Protein content of prefrontal cortex synaptosomes from aged, vehicle-treated Lister Hooded rats [1-220 of 1765]

Synaptosomes are resealed nerve terminals isolated from brain homogenate, often with attached postsynaptic membrane, and they carry the machinery for neurotransmitter release and uptake. The material is the synaptosomal fraction of the prefrontal cortex from 26-month-old male Lister Hooded rats. The rats had learned several cognitive tasks and then received daily vehicle injections for 15 days as the control arm of a trial of CE-123, a modafinil analogue that inhibits the dopamine transporter. Proteins were identified and quantified by label-free LC-MS/MS.

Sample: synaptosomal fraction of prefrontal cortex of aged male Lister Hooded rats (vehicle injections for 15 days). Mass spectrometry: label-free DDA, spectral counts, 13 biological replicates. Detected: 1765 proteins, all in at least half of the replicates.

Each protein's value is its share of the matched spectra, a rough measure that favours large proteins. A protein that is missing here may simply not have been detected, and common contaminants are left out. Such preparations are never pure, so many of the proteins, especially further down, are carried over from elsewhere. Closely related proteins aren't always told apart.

Gene	Protein	Amount (%)	Usual location
Sptan1	Spectrin alpha chain, non-erythrocytic 1	1	cytoplasm and cytoskeleton
Cltc	Clathrin heavy chain 1	0.83	cytoplasmic vesicle membrane and membrane
Atp1a3/Atp4a/Atp12a/…	Sodium/potassium-transporting ATPase subunit alpha-3	0.81	cell membrane
Atp5f1b	ATP synthase F(1) complex catalytic subunit beta, mitochondrial	0.8	mitochondrion
Dync1h1	Cytoplasmic dynein 1 heavy chain 1	0.66	cytoplasm and cytoskeleton
Map2	Microtubule-associated protein 2	0.65	cytoplasm and cytoskeleton
Atp5f1a	ATP synthase F(1) complex subunit alpha, mitochondrial	0.63	mitochondrion and cell membrane
Tuba1a	Tubulin alpha-1A chain	0.61	cytoplasm and cytoskeleton
Tubb4b	Tubulin beta-4B chain	0.6	cytoplasm and cytoskeleton
Hk1/Hk2/Hk3	Hexokinase-1	0.58	mitochondrion and cytoplasm
Stxbp1	Syntaxin-binding protein 1	0.56	cytoplasm and cytosol
Dnm1	Dynamin-1	0.53	cytoplasmic vesicle and clathrin-coated vesicle
Bsn	Protein bassoon	0.5	cytoplasm and presynaptic active zone
Syn1	Synapsin-1	0.48	synapse and Golgi
Actb	Actin, cytoplasmic 1	0.46	cytoplasm and cytoskeleton
Vdac1	Non-selective voltage-gated ion channel VDAC1	0.45	mitochondrion and cell membrane
Aco2	Aconitate hydratase, mitochondrial	0.44	mitochondrion
Atp2b1	Plasma membrane calcium-transporting ATPase 1	0.44	cell membrane and basolateral cell membrane
Map1a	Microtubule-associated protein 1A	0.43	cytoplasm and cytoskeleton
Nsf	Vesicle-fusing ATPase	0.42	cytoplasm
Hspd1	60 kDa heat shock protein, mitochondrial	0.42	mitochondrion
Dpysl2	Dihydropyrimidinase-related protein 2	0.42	cytoplasm and cytosol
Map1b	Microtubule-associated protein 1B	0.41	cytoplasm and cytoskeleton
Gapdh/Gapdhs	Glyceraldehyde-3-phosphate dehydrogenase	0.41	cytoplasm and cytosol
Sptbn2	Spectrin beta chain, non-erythrocytic 2	0.39	cytoplasm and cytoskeleton
Ap2a2	AP-2 complex subunit alpha-2	0.37	cell membrane and membrane
Plec	Plectin	0.36	cytoplasm and cytoskeleton
Ap2b1	AP-2 complex subunit beta	0.36	cell membrane and membrane
Ndufs1	NADH-ubiquinone oxidoreductase 75 kDa subunit, mitochondrial	0.34	mitochondrion
Pkm/Pklr	Pyruvate kinase PKM	0.34	cytoplasm and nucleus
Atp6v1b2	V-type proton ATPase subunit B, brain isoform	0.34	apical cell membrane and melanosome
Ckb	Creatine kinase B-type	0.34	cytoplasm and cytosol
Hspa8	Heat shock cognate 71 kDa protein	0.32	cytoplasm and melanosome
Syn2	Synapsin-2	0.31	synapse
Cntn1	Contactin-1	0.31	cell membrane
Glud1	Glutamate dehydrogenase 1, mitochondrial	0.31	mitochondrion and endoplasmic reticulum
Ogdh	2-oxoglutarate dehydrogenase complex component E1	0.31	mitochondrion and nucleus
Atp1a2	Sodium/potassium-transporting ATPase subunit alpha-2	0.31	membrane and cell membrane
Gnat3/Gnao1	Guanine nucleotide-binding protein G(t) subunit alpha-3	0.3	cytoplasm
Eno1	Alpha-enolase	0.3	cytoplasm and cell membrane
Gls	Glutaminase kidney isoform, mitochondrial	0.3	mitochondrion and cytoplasm
Mdh2	Malate dehydrogenase, mitochondrial	0.29	mitochondrion
Hsp90ab1	Heat shock protein HSP 90-beta	0.29	cytoplasm and melanosome
Atp1a1	Sodium/potassium-transporting ATPase subunit alpha-1	0.28	cell membrane and basolateral cell membrane
Got2	Aspartate aminotransferase, mitochondrial	0.28	mitochondrion and cell membrane
Opa1	Dynamin-like GTPase OPA1, mitochondrial	0.28	mitochondrion
Atp2a2/Atp2a3/Atp2a1	Sarcoplasmic/endoplasmic reticulum calcium ATPase 2	0.28	endoplasmic reticulum and sarcoplasmic reticulum membrane
Syngap1	Ras/Rap GTPase-activating protein SynGAP	0.28	membrane and synapse
Hspa9	Stress-70 protein, mitochondrial	0.27	mitochondrion and nucleus
Ndufs2	NADH dehydrogenase [ubiquinone] iron-sulfur protein 2, mitochondrial	0.27	mitochondrion
Pdhb	Pyruvate dehydrogenase E1 component subunit beta, mitochondrial	0.27	mitochondrion
Gdi1	Rab GDP dissociation inhibitor alpha	0.27	cytoplasm and Golgi
Ncam1	Neural cell adhesion molecule 1	0.27	cell membrane
Pygb	Glycogen phosphorylase, brain form	0.27	
Immt	MICOS complex subunit Mic60	0.27	mitochondrion
Hspa5	Endoplasmic reticulum chaperone BiP	0.26	endoplasmic reticulum and melanosome
Atp6v0a1	V-type proton ATPase 116 kDa subunit a 1	0.26	cytoplasmic vesicle and clathrin-coated vesicle membrane
Myh10	Myosin-10	0.26	cell projection and lamellipodium
Atp2b2	Plasma membrane calcium-transporting ATPase 2	0.25	cell membrane and synapse
Slc25a5	ADP/ATP translocase 2	0.25	mitochondrion and membrane
Nfasc	Neurofascin	0.25	cell membrane
Actn1	Alpha-actinin-1	0.25	cytoplasm and cytoskeleton
Aldoa	Fructose-bisphosphate aldolase A	0.25	cytoplasm and myofibril
Uqcrc2	Cytochrome b-c1 complex subunit 2, mitochondrial	0.25	mitochondrion
Alb	Albumin	0.24	secreted
Tnr	Tenascin-R	0.24	secreted and extracellular space
Atp1b1	Sodium/potassium-transporting ATPase subunit beta-1	0.23	cell membrane and apical cell membrane
Hadha	Trifunctional enzyme subunit alpha, mitochondrial	0.23	mitochondrion
Idh3B	Isocitrate dehydrogenase [NAD] subunit beta, mitochondrial	0.23	mitochondrion
Sdha	Succinate dehydrogenase [ubiquinone] flavoprotein subunit, mitochondrial	0.23	mitochondrion
Stx1a	Syntaxin-1A	0.23	cytoplasmic vesicle and secretory vesicle
Dlat	Dihydrolipoyllysine-residue acetyltransferase component of pyruvate dehydrogenase complex, mitochondrial	0.23	mitochondrion
Dnm1l	Dynamin-1-like protein	0.22	cytoplasm and cytosol
Snap25	Synaptosomal-associated protein 25	0.22	cytoplasm and perinuclear region
Myo5b/Myo5a	Unconventional myosin-Vb	0.22	cytoplasm
Camk2a	Calcium/calmodulin-dependent protein kinase type II subunit alpha	0.22	synapse and postsynaptic density
Pfkp	ATP-dependent 6-phosphofructokinase, platelet type	0.22	cytoplasm
Hsp90aa1	Heat shock protein HSP 90-alpha	0.22	nucleus and cytoplasm
Abat	4-aminobutyrate aminotransferase, mitochondrial	0.22	mitochondrion
Gpi	Glucose-6-phosphate isomerase	0.21	cytoplasm and secreted
Eno2	Gamma-enolase	0.21	cytoplasm and cell membrane
Pc	Pyruvate carboxylase, mitochondrial	0.21	mitochondrion
Basp1	Brain acid soluble protein 1	0.21	cell membrane and cell projection
Dlg4	Disks large homolog 4	0.21	cell membrane and postsynaptic density
Slc12a7/Slc12a5	Solute carrier family 12 member 7	0.21	cell membrane
Synj1	Synaptojanin-1	0.21	membrane and cytoplasm
Calm1/Calm2/Calm3/…	Calmodulin-1	0.21	cytoplasm and cytoskeleton
Slc1a6/Slc1a3	Excitatory amino acid transporter 4	0.21	cell membrane
Syt1	Synaptotagmin-1	0.21	cytoplasmic vesicle and secretory vesicle membrane
Plcb2/Plcb1	1-phosphatidylinositol 4,5-bisphosphate phosphodiesterase beta-2	0.2	
Pgk1	Phosphoglycerate kinase 1	0.2	cytoplasm and cytosol
Pdia3	Protein disulfide-isomerase A3	0.2	endoplasmic reticulum and melanosome
Pclo	Protein piccolo	0.2	presynaptic active zone
Slc25a3	Solute carrier family 25 member 3	0.2	mitochondrion
Septin10/Septin7	Septin-10	0.2	cytoplasm and cytoskeleton
Aldoc	Fructose-bisphosphate aldolase C	0.2	
Cand1/Cand2	Cullin-associated NEDD8-dissociated protein 1	0.2	cytoplasm and nucleus
Letm1	Mitochondrial proton/calcium exchanger protein	0.19	mitochondrion
Dld	Dihydrolipoyl dehydrogenase, mitochondrial	0.19	mitochondrion and nucleus
Vcp	Transitional endoplasmic reticulum ATPase	0.19	cytoplasm and cytosol
Pdha1/Pdha2	Pyruvate dehydrogenase E1 component subunit alpha, somatic form, mitochondrial	0.19	mitochondrion
Slc1a2	Excitatory amino acid transporter 2	0.19	cell membrane
Ckmt2/Ckmt1	Creatine kinase S-type, mitochondrial	0.19	mitochondrion
Srcin1	SRC kinase signaling inhibitor 1	0.19	cytoplasm and cytoskeleton
Gnai2	Guanine nucleotide-binding protein G(i) subunit alpha-2	0.19	cytoplasm and cell membrane
Idh3a	Isocitrate dehydrogenase [NAD] subunit alpha, mitochondrial	0.19	mitochondrion
Map6	Microtubule-associated protein 6	0.19	cytoplasm and cytoskeleton
Hbb	Hemoglobin subunit beta-1	0.18	
Uqcrc1	Cytochrome b-c1 complex subunit 1, mitochondrial	0.18	mitochondrion
Gnb1	Guanine nucleotide-binding protein G(I)/G(S)/G(T) subunit beta-1	0.18	
Vdac2	Non-selective voltage-gated ion channel VDAC2	0.18	mitochondrion and membrane
Tubb2a	Tubulin beta-2A chain	0.18	cytoplasm and cytoskeleton
Napa	Alpha-soluble NSF attachment protein	0.18	cell membrane
Tomm70	Mitochondrial import receptor subunit TOM70	0.18	mitochondrion
Rtn4	Reticulon-4	0.18	endoplasmic reticulum and cell membrane
Ank3	Ankyrin-3	0.18	cytoplasm and cytoskeleton
Slc25a4	ADP/ATP translocase 1	0.18	mitochondrion and membrane
Ndufa9	NADH dehydrogenase [ubiquinone] 1 alpha subcomplex subunit 9, mitochondrial	0.18	mitochondrion
Gria2	Glutamate receptor 2	0.18	cell membrane and postsynaptic cell membrane
Stx1b	Syntaxin-1B	0.17	membrane
Cnp	2',3'-cyclic-nucleotide 3'-phosphodiesterase	0.17	membrane and melanosome
Atp2b4	Plasma membrane calcium-transporting ATPase 4	0.17	cell membrane and cell projection
Ppia	Peptidyl-prolyl cis-trans isomerase A	0.17	cytoplasm and secreted
Pde2a	cGMP-dependent 3',5'-cyclic phosphodiesterase	0.17	cell membrane and cytoplasm
Ywhaz	14-3-3 protein zeta/delta	0.17	cytoplasm and melanosome
Uba1	Ubiquitin-like modifier-activating enzyme 1	0.17	cytoplasm and mitochondrion
Lrpprc	Leucine-rich PPR motif-containing protein, mitochondrial	0.16	mitochondrion and nucleus
Aak1	AP2-associated protein kinase 1	0.16	cell membrane and membrane
Crmp1	Dihydropyrimidinase-related protein 1	0.16	cytoplasm and cytoskeleton
Napb	Beta-soluble NSF attachment protein	0.16	membrane
Tubb3	Tubulin beta-3 chain	0.16	cytoplasm and cytoskeleton
Fasn	Fatty acid synthase	0.16	cytoplasm and melanosome
Pfkm	ATP-dependent 6-phosphofructokinase, muscle type	0.16	cytoplasm
Septin5	Septin-5	0.16	cytoplasm and cytoskeleton
Hyou1	Hypoxia up-regulated protein 1	0.16	endoplasmic reticulum
Ywhae	14-3-3 protein epsilon	0.16	nucleus and cytoplasm
Flot1	Flotillin-1	0.16	cell membrane and endosome
Hspa4	Heat shock 70 kDa protein 4	0.16	cytoplasm
Acsl6	Long-chain-fatty-acid--CoA ligase 6	0.16	mitochondrion and peroxisome
Cacna2d1	Voltage-dependent calcium channel subunit alpha-2/delta-1	0.15	membrane and cell membrane
Tpm3	Tropomyosin alpha-3 chain	0.15	cytoplasm and cytoskeleton
Atp5po	ATP synthase peripheral stalk subunit OSCP, mitochondrial	0.15	mitochondrion
Septin11	Septin-11	0.15	cytoplasm and cytoskeleton
Ldhb	L-lactate dehydrogenase B chain	0.15	cytoplasm and mitochondrion
Slc4a4	Electrogenic sodium bicarbonate cotransporter 1	0.15	basolateral cell membrane and cell membrane
Nckap1	Nck-associated protein 1	0.15	cell membrane and cell projection
Dpp6	A-type potassium channel modulatory protein DPP6	0.15	cell membrane
Gda	Guanine deaminase	0.15	
Lrp1	Prolow-density lipoprotein receptor-related protein 1	0.15	cell membrane and membrane
Cadps	Calcium-dependent secretion activator 1	0.14	synapse and cytoplasmic vesicle
Baiap2	BAR/IMD domain-containing adapter protein 2	0.14	cytoplasm and membrane
Pgam1	Phosphoglycerate mutase 1	0.14	
Uqcrfs1	Cytochrome b-c1 complex subunit Rieske, mitochondrial	0.14	mitochondrion
Gpd2	Glycerol-3-phosphate dehydrogenase, mitochondrial	0.14	mitochondrion
Atp5pd	ATP synthase peripheral stalk subunit d, mitochondrial	0.14	mitochondrion
Tufm	Elongation factor Tu, mitochondrial	0.14	mitochondrion
Acat1	Acetyl-CoA acetyltransferase, mitochondrial	0.14	mitochondrion
Sh3gl2	Endophilin-A1	0.14	cytoplasm and membrane
Ndufv2	NADH dehydrogenase [ubiquinone] flavoprotein 2, mitochondrial	0.14	mitochondrion
Pacsin1	Protein kinase C and casein kinase substrate in neurons protein 1	0.14	cytoplasm and cell projection
Tubb5	Tubulin beta-5 chain	0.14	cytoplasm and cytoskeleton
Pi4ka	Phosphatidylinositol 4-kinase alpha	0.14	cytoplasm and cell membrane
Got1	Aspartate aminotransferase, cytoplasmic	0.14	cytoplasm
Sfxn3	Sideroflexin-3	0.14	mitochondrion
Atp5pb	ATP synthase peripheral stalk subunit b, mitochondrial	0.14	mitochondrion
Prkcg	Protein kinase C gamma type	0.14	cytoplasm and perinuclear region
Mapk1	Mitogen-activated protein kinase 1	0.14	cytoplasm and cytoskeleton
Hsd17b10	3-hydroxyacyl-CoA dehydrogenase type-2	0.14	mitochondrion
Ppp3ca	Protein phosphatase 3 catalytic subunit alpha	0.14	cytoplasm and cell membrane
Cct4	T-complex protein 1 subunit delta	0.14	cytoplasm and melanosome
Atl1	Atlastin-1	0.14	endoplasmic reticulum and Golgi
Prkar2a	cAMP-dependent protein kinase type II-alpha regulatory subunit	0.14	cytoplasm and cell membrane
Vamp2	Vesicle-associated membrane protein 2	0.13	cytoplasmic vesicle and secretory vesicle
Tcp1	T-complex protein 1 subunit alpha	0.13	cytoplasm and cytosol
Ina	Alpha-internexin	0.13	
Atp6v1c1	V-type proton ATPase subunit C 1	0.13	cytoplasmic vesicle and secretory vesicle
Snap91	Clathrin coat assembly protein AP180	0.13	cell membrane and membrane
Cs	Citrate synthase, mitochondrial	0.13	mitochondrion
Vsnl1	Visinin-like protein 1	0.13	
Arf3/Arf2	ADP-ribosylation factor 3	0.13	Golgi and cytoplasm
Vdac3	Non-selective voltage-gated ion channel VDAC3	0.13	mitochondrion and membrane
Arpc2	Actin-related protein 2/3 complex subunit 2	0.13	cytoplasm and cytoskeleton
Hba1	Hemoglobin subunit alpha-1/2	0.13	
Ctnnb1	Catenin beta-1	0.13	cytoplasm and nucleus
Sirpa	Tyrosine-protein phosphatase non-receptor type substrate 1	0.13	membrane
Atp2b3	Plasma membrane calcium-transporting ATPase 3	0.13	cell membrane and presynaptic cell membrane
Mbp	Myelin basic protein	0.13	myelin membrane
Prkar2b	cAMP-dependent protein kinase type II-beta regulatory subunit	0.13	cytoplasm and cell membrane
Ndufa10	NADH dehydrogenase [ubiquinone] 1 alpha subcomplex subunit 10, mitochondrial	0.13	mitochondrion
Scn9a/Scn2a/Scn4a	Sodium channel protein type 9 subunit alpha	0.13	cell membrane and cell projection
Slc8a2	Sodium/calcium exchanger 2	0.13	cell membrane and basolateral cell membrane
Tpi1	Triosephosphate isomerase	0.13	cytoplasm
Itpr1	Inositol 1,4,5-trisphosphate-gated calcium channel ITPR1	0.13	endoplasmic reticulum and cytoplasmic vesicle
Cfl1	Cofilin-1	0.13	nucleus and cytoplasm
Phb1	Prohibitin 1	0.13	mitochondrion and nucleus
Eef2	Elongation factor 2	0.13	cytoplasm and nucleus
Alcam	CD166 antigen	0.13	cell membrane and cell projection
Dlst	Dihydrolipoyllysine-residue succinyltransferase component of 2-oxoglutarate dehydrogenase complex, mitochondrial	0.13	mitochondrion and nucleus
Maoa	Amine oxidase [flavin-containing] A	0.13	mitochondrion
Ndrg2	Protein NDRG2	0.12	cytoplasm and perinuclear region
Bin1	Myc box-dependent-interacting protein 1	0.12	nucleus and cytoplasm
Ldha/Ldhc	L-lactate dehydrogenase A chain	0.12	cytoplasm
Hsp90b1	Endoplasmin	0.12	endoplasmic reticulum and sarcoplasmic reticulum lumen
Ap2m1	AP-2 complex subunit mu	0.12	cell membrane and membrane
Bcan	Brevican core protein	0.12	secreted and extracellular space
Cox5b	Cytochrome c oxidase subunit 5B, mitochondrial	0.12	mitochondrion
Fh	Fumarate hydratase, mitochondrial	0.12	mitochondrion and cytoplasm
Phb2	Prohibitin-2	0.12	mitochondrion and cytoplasm
Ppp1ca	Serine/threonine-protein phosphatase PP1-alpha catalytic subunit	0.12	cytoplasm and nucleus
Cct2	T-complex protein 1 subunit beta	0.12	cytoplasm
Glul	Glutamine synthetase	0.12	cytoplasm and cytosol
Idh3g	Isocitrate dehydrogenase [NAD] subunit gamma 1, mitochondrial	0.12	mitochondrion
Cct5	T-complex protein 1 subunit epsilon	0.12	cytoplasm and cytoskeleton
Aldh2	Aldehyde dehydrogenase, mitochondrial	0.12	mitochondrion
Ncan	Neurocan core protein	0.12	secreted
Anxa6	Annexin A6	0.12	cytoplasm and melanosome
Rtn1	Reticulon-1	0.12	endoplasmic reticulum and Golgi
Acad9	Complex I assembly factor ACAD9, mitochondrial	0.12	mitochondrion
Wdr7	WD repeat-containing protein 7	0.12	
Oxct1	Succinyl-CoA:3-ketoacid coenzyme A transferase 1, mitochondrial	0.11	mitochondrion

The most abundant proteins include the synaptic vesicle cycle machinery: clathrin heavy chain, dynamin-1, AP-2 subunits, NSF, Munc18-1 (Stxbp1) and synapsins 1 and 2, along with the active-zone scaffold bassoon. Mitochondrial proteins such as ATP synthase subunits, aconitase, VDAC1 and complex I subunits also rank high, as expected because nerve terminals hold many mitochondria. Like any synaptosomal preparation, this is an enriched but crude fraction, and it also carries glial and dendritic proteins such as the astrocytic sodium pump subunit Atp1a2 and MAP2.